Proteome of untreated human cultured cells in standard medium (rows 1–194 of 4483)

Human cultured cells grown without added cysteine were lysed whole and their proteins measured by label-free data-independent mass spectrometry. They are the untreated reference for a study of how excess cysteine kills cells by mobilising iron into mitochondria. The study does not name the cell line.

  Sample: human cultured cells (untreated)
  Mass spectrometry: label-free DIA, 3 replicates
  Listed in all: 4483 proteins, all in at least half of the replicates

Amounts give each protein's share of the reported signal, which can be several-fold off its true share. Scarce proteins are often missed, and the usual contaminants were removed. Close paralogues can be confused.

EEF1A1 (Elongation factor 1-alpha 1) [P68104]: 2.1%; HSP90AB1 (Heat shock protein HSP 90-beta) [P08238]: 1.2%; TUBA1B (Tubulin alpha-1B chain) [P68363]: 1.1%; HSP90AA1 (Heat shock protein HSP 90-alpha) [P07900]: 1.1%; ACTG1 (Actin gamma 1) [I3L4N8]: 0.97%; HSPA8 (Heat shock cognate 71 kDa protein) [P11142]: 0.95%; HSPA1A/HSPA1B (Heat shock 70 kDa protein 1A) [P0DMV8]: 0.73%; LDHA (L-lactate dehydrogenase A chain) [P00338]: 0.72%.
EEF2 (Elongation factor 2) [P13639]: 0.68%; TUBB (Tubulin beta chain) [P07437]: 0.61%; PRDX1 (Peroxiredoxin-1) [Q06830]: 0.59%; NME1-NME2 (Nucleoside diphosphate kinase) [Q32Q12]: 0.58%; ENO1 (Alpha-enolase) [P06733]: 0.56%; PPIA (Peptidyl-prolyl cis-trans isomerase A) [P62937]: 0.55%; SLC25A4 (ADP/ATP translocase 1) [P12235]: 0.55%; ATP5F1B (ATP synthase F(1) complex subunit beta, mitochondrial) [P06576]: 0.55%.
HSPE1 (10 kDa heat shock protein, mitochondrial) [P61604]: 0.53%; MIF (Macrophage migration inhibitory factor) [P14174]: 0.53%; PKM (Pyruvate kinase PKM) [P14618]: 0.53%; GAPDH (Glyceraldehyde-3-phosphate dehydrogenase) [P04406]: 0.53%; SLC25A5 (ADP/ATP translocase 2) [P05141]: 0.5%; HSPD1 (60 kDa heat shock protein, mitochondrial) [P10809]: 0.5%; ALDOA (Fructose-bisphosphate aldolase A) [P04075]: 0.48%; CKB (Creatine kinase B-type) [P12277]: 0.46%.
HSP90B1 (Endoplasmin) [P14625]: 0.43%; YWHAZ (14-3-3 protein zeta/delta) [P63104]: 0.42%; EIF4A1 (Eukaryotic initiation factor 4A-I) [P60842]: 0.42%; ATP5F1A (ATP synthase F(1) complex subunit alpha, mitochondrial) [P25705]: 0.41%; RAN (GTP-binding nuclear protein Ran) [P62826]: 0.4%; LDHB (L-lactate dehydrogenase B chain) [P07195]: 0.38%; PTMA (Prothymosin alpha) [P06454]: 0.37%; RPL6 (Large ribosomal subunit protein eL6) [Q02878]: 0.33%.
NPM1 (Nucleophosmin) [P06748]: 0.32%; EEF1G (Elongation factor 1-gamma) [P26641]: 0.31%; MDH2 (Malate dehydrogenase, mitochondrial) [P40926]: 0.31%; CCT8 (T-complex protein 1 subunit theta) [P50990]: 0.3%; RPS18 (Small ribosomal subunit protein uS13) [P62269]: 0.29%; PDIA3 (Protein disulfide-isomerase A3) [P30101]: 0.28%; RPS3 (Small ribosomal subunit protein uS3) [P23396]: 0.27%; RPS25 (Small ribosomal subunit protein eS25) [P62851]: 0.27%.
RPSA (Small ribosomal subunit protein uS2) [P08865]: 0.27%; NCL (Nucleolin) [P19338]: 0.26%; RPS13 (Small ribosomal subunit protein uS15) [P62277]: 0.26%; PGAM1 (Phosphoglycerate mutase 1) [P18669]: 0.26%; CFL1 (Cofilin-1) [P23528]: 0.26%; RPLP2 (Large ribosomal subunit protein P2) [P05387]: 0.25%; RPS4X (Small ribosomal subunit protein eS4, X isoform) [P62701]: 0.25%; RPS8 (Small ribosomal subunit protein eS8) [P62241]: 0.25%.
TUFM (Elongation factor Tu, mitochondrial) [P49411]: 0.24%; RPS14 (Small ribosomal subunit protein uS11) [P62263]: 0.23%; RPS2 (Small ribosomal subunit protein uS5) [P15880]: 0.22%; PHB1 (Prohibitin 1) [P35232]: 0.22%; CS (Citrate synthase, mitochondrial) [O75390]: 0.22%; PFN1 (Profilin-1) [P07737]: 0.22%; HSPA9 (Stress-70 protein, mitochondrial) [P38646]: 0.22%; RACK1 (Small ribosomal subunit protein RACK1) [P63244]: 0.22%.
RPL27A (Large ribosomal subunit protein uL15) [P46776]: 0.22%; RPS9 (Small ribosomal subunit protein uS4) [P46781]: 0.21%; RPS16 (Small ribosomal subunit protein uS9) [P62249]: 0.21%; PRDX3 (Thioredoxin-dependent peroxide reductase, mitochondrial) [P30048]: 0.21%; RPS6 (Small ribosomal subunit protein eS6) [P62753]: 0.21%; RPL27 (Large ribosomal subunit protein eL27) [P61353]: 0.21%; RPS28 (Small ribosomal subunit protein eS28) [P62857]: 0.21%; RPL15 (Large ribosomal subunit protein eL15) [P61313]: 0.21%.
RPL7 (Large ribosomal subunit protein uL30) [P18124]: 0.21%; PCBP2 (Poly(rC)-binding protein 2) [Q15366]: 0.21%; PHB2 (Prohibitin-2) [Q99623]: 0.21%; PHGDH (D-3-phosphoglycerate dehydrogenase) [O43175]: 0.2%; PTGES3 (Prostaglandin E synthase 3) [Q15185]: 0.2%; RPL18 (Large ribosomal subunit protein eL18) [Q07020]: 0.2%; EEF1D (Elongation factor 1-delta) [P29692]: 0.2%; PPA1 (Inorganic pyrophosphatase) [Q15181]: 0.19%.
PLS3 (Plastin-3) [P13797]: 0.19%; CCT6A (T-complex protein 1 subunit zeta) [P40227]: 0.19%; YWHAE (14-3-3 protein epsilon) [P62258]: 0.19%; RPS7 (Small ribosomal subunit protein eS7) [P62081]: 0.18%; RPL13 (Large ribosomal subunit protein eL13) [P26373]: 0.18%; EIF5A (Eukaryotic translation initiation factor 5A-1) [P63241]: 0.18%; UBA1 (Ubiquitin-like modifier-activating enzyme 1) [P22314]: 0.18%; HNRNPK (Heterogeneous nuclear ribonucleoprotein K) [A0A994J4E9]: 0.17%.
RPS3A (Small ribosomal subunit protein eS1) [P61247]: 0.17%; PRDX6 (Peroxiredoxin-6) [P30041]: 0.17%; RPL23A (Large ribosomal subunit protein uL23) [P62750]: 0.17%; TCP1 (T-complex protein 1 subunit alpha) [P17987]: 0.17%; CCT2 (T-complex protein 1 subunit beta) [P78371]: 0.17%; RPLP0 (Large ribosomal subunit protein uL10) [P05388]: 0.17%; PAICS (Bifunctional phosphoribosylaminoimidazole carboxylase/phosphoribosylaminoimidazole succinocarboxamide synthetase) [P22234]: 0.17%; EFTUD2 (116 kDa U5 small nuclear ribonucleoprotein component) [Q15029]: 0.17%.
RPL14 (Large ribosomal subunit protein eL14) [P50914]: 0.17%; PGK1 (Phosphoglycerate kinase 1) [P00558]: 0.17%; SET (Protein SET) [Q01105]: 0.16%; HSPA5 (Endoplasmic reticulum chaperone BiP) [P11021]: 0.16%; LRRC59 (Leucine-rich repeat-containing protein 59) [Q96AG4]: 0.16%; EEF1B2 (Elongation factor 1-beta) [P24534]: 0.16%; DDX5 (Probable ATP-dependent RNA helicase DDX5) [P17844]: 0.16%; MSH2 (DNA mismatch repair protein Msh2) [P43246]: 0.16%.
GLO1 (Lactoylglutathione lyase) [Q04760]: 0.16%; RPL26 (Large ribosomal subunit protein uL24) [P61254]: 0.15%; MDH1 (Malate dehydrogenase, cytoplasmic) [P40925]: 0.15%; CANX (Calnexin) [P27824]: 0.15%; TXN (Thioredoxin) [P10599]: 0.15%; CALM1/CALM2/CALM3 (Calmodulin-1) [P0DP23]: 0.15%; CCT5 (T-complex protein 1 subunit epsilon) [P48643]: 0.15%; YWHAB (14-3-3 protein beta/alpha) [P31946]: 0.15%.
IMPDH (Inosine-5'-monophosphate dehydrogenase) [A0A994J749]: 0.15%; HNRNPA2B1 (Heterogeneous nuclear ribonucleoproteins A2/B1) [P22626]: 0.15%; RPL35 (Large ribosomal subunit protein uL29) [P42766]: 0.15%; PRDX2 (Peroxiredoxin-2) [P32119]: 0.15%; PABPC1 (Polyadenylate-binding protein 1) [P11940]: 0.15%; RPS10 (Small ribosomal subunit protein eS10) [P46783]: 0.15%; RPS12 (Small ribosomal subunit protein eS12) [P25398]: 0.14%; RPL8 (Large ribosomal subunit protein uL2) [P62917]: 0.14%.
SLC25A3 (Solute carrier family 25 member 3) [Q00325]: 0.14%; HNRNPU (Heterogeneous nuclear ribonucleoprotein U) [Q00839]: 0.14%; RPS23 (Small ribosomal subunit protein uS12) [P62266]: 0.14%; AHCY (Adenosylhomocysteinase) [P23526]: 0.14%; SERBP1 (SERPINE1 mRNA-binding protein 1) [Q8NC51]: 0.14%; H1-4 (Histone H1.4) [P10412]: 0.14%; PDXDC1 (Pyridoxal-dependent decarboxylase domain-containing protein 1) [Q6P996]: 0.14%; RPL23 (Large ribosomal subunit protein uL14) [P62829]: 0.14%.
RPL13A (Large ribosomal subunit protein uL13) [P40429]: 0.14%; UBE2N (Ubiquitin-conjugating enzyme E2 N) [P61088]: 0.14%; RPL17 (Large ribosomal subunit protein uL22) [P18621]: 0.13%; STIP1 (Stress-induced-phosphoprotein 1) [P31948]: 0.13%; RPL28 (Large ribosomal subunit protein eL28) [P46779]: 0.13%; RPL36 (Large ribosomal subunit protein eL36) [Q9Y3U8]: 0.13%; BSG (Basigin) [P35613]: 0.13%; CCT3 (T-complex protein 1 subunit gamma) [P49368]: 0.13%.
PEBP1 (Phosphatidylethanolamine-binding protein 1) [P30086]: 0.13%; PCBP1 (Poly(rC)-binding protein 1) [Q15365]: 0.13%; CYCS (Cytochrome c) [P99999]: 0.13%; CALR (Calreticulin) [P27797]: 0.13%; GSTO1 (Glutathione S-transferase omega-1) [P78417]: 0.13%; FASN (Fatty acid synthase) [P49327]: 0.13%; RPL22 (Large ribosomal subunit protein eL22) [P35268]: 0.13%; RPL7A (Large ribosomal subunit protein eL8) [P62424]: 0.13%.
RPS21 (Small ribosomal subunit protein eS21) [P63220]: 0.13%; RPL18A (Large ribosomal subunit protein eL20) [Q02543]: 0.13%; PARP1 (Poly [ADP-ribose] polymerase 1) [P09874]: 0.13%; RANBP1 (Ran-specific GTPase-activating protein) [P43487]: 0.12%; RPS15A (Small ribosomal subunit protein uS8) [P62244]: 0.12%; HMGB1 (High mobility group protein B1) [P09429]: 0.12%; FKBP4 (Peptidyl-prolyl cis-trans isomerase FKBP4) [Q02790]: 0.12%; RPS19 (Small ribosomal subunit protein eS19) [P39019]: 0.12%.
CSTF2 (Cleavage stimulation factor subunit 2) [P33240]: 0.12%; PDIA6 (Protein disulfide-isomerase A6) [Q15084]: 0.12%; MTHFD1 (C-1-tetrahydrofolate synthase, cytoplasmic) [P11586]: 0.12%; VCP (Transitional endoplasmic reticulum ATPase) [P55072]: 0.12%; ANXA5 (Annexin A5) [P08758]: 0.12%; ACLY (ATP-citrate synthase) [P53396]: 0.12%; RAB1B (Ras-related protein Rab-1B) [Q9H0U4]: 0.12%; APRT (Adenine phosphoribosyltransferase) [P07741]: 0.12%.
RPL5 (Large ribosomal subunit protein uL18) [P46777]: 0.12%; DDX39B (Spliceosome RNA helicase DDX39B) [Q13838]: 0.12%; RPL36A (Large ribosomal subunit protein eL42) [P83881]: 0.12%; HNRNPA1 (Heterogeneous nuclear ribonucleoprotein A1) [P09651]: 0.12%; RPL24 (Large ribosomal subunit protein eL24) [P83731]: 0.12%; PTBP1 (Polypyrimidine tract-binding protein 1) [P26599]: 0.12%; STMN1 (Stathmin) [P16949]: 0.12%; RPL4 (Large ribosomal subunit protein uL4) [P36578]: 0.12%.
GPI (Glucose-6-phosphate isomerase) [P06744]: 0.12%; RPS11 (Small ribosomal subunit protein uS17) [P62280]: 0.12%; RDX (Radixin) [P35241]: 0.12%; ST13 (Hsc70-interacting protein) [P50502]: 0.11%; RPS20 (Small ribosomal subunit protein uS10) [P60866]: 0.11%; CCT4 (T-complex protein 1 subunit delta) [P50991]: 0.11%; ORC2 (Origin recognition complex subunit 2) [Q13416]: 0.11%; PA2G4 (Proliferation-associated protein 2G4) [Q9UQ80]: 0.11%.
CACYBP (Calcyclin-binding protein) [Q9HB71]: 0.11%; RPS5 (Small ribosomal subunit protein uS7) [P46782]: 0.11%; CCT7 (T-complex protein 1 subunit eta) [Q99832]: 0.11%; GART (Trifunctional purine biosynthetic protein adenosine-3) [P22102]: 0.11%; RPL31 (Large ribosomal subunit protein eL31) [P62899]: 0.11%; RPL30 (Large ribosomal subunit protein eL30) [P62888]: 0.11%; CA2 (Carbonic anhydrase 2) [P00918]: 0.11%; KHSRP (Far upstream element-binding protein 2) [Q92945]: 0.11%.
PGRMC1 (Membrane-associated progesterone receptor component 1) [O00264]: 0.11%; SOD1 (Superoxide dismutase [Cu-Zn]) [P00441]: 0.11%; PCNA (Proliferating cell nuclear antigen) [P12004]: 0.1%; HAS1 (Hyaluronan synthase 1) [Q92839]: 0.1%; UBE2V2 (Ubiquitin-conjugating enzyme E2 variant 2) [Q15819]: 0.1%; RPL34 (Large ribosomal subunit protein eL34) [P49207]: 0.1%; ATP5PO (ATP synthase peripheral stalk subunit OSCP, mitochondrial) [P48047]: 0.1%; C1QBP (Complement component 1 Q subcomponent-binding protein, mitochondrial) [Q07021]: 0.1%.
MARCKSL1 (MARCKS-related protein) [P49006]: 0.1%; RUVBL2 (RuvB-like 2) [Q9Y230]: 0.1%; CKMT1A (Creatine kinase U-type, mitochondrial) [P12532]: 0.1%; RPL29 (Large ribosomal subunit protein eL29) [P47914]: 0.1%; ATP1A1 (Sodium/potassium-transporting ATPase subunit alpha-1) [P05023]: 0.099%; RPL35A (Large ribosomal subunit protein eL33) [P18077]: 0.099%; TRIM28 (Transcription intermediary factor 1-beta) [Q13263]: 0.098%; TXNDC5 (Thioredoxin domain-containing protein 5) [Q8NBS9]: 0.098%.
TALDO1 (Transaldolase) [P37837]: 0.097%; SARS1 (Serine--tRNA ligase, cytoplasmic) [P49591]: 0.096%.

The most abundant proteins are the usual housekeeping set of a proliferating cell: elongation factors EEF1A1 and EEF2, HSP90 and HSP70 chaperones, tubulins, actin, and glycolytic enzymes such as LDHA, ENO1, PKM, GAPDH and ALDOA. Mitochondrial ATP synthase subunits and the ADP/ATP translocases are also prominent. The glutathione-synthesis enzyme GCLC is detected, at low abundance.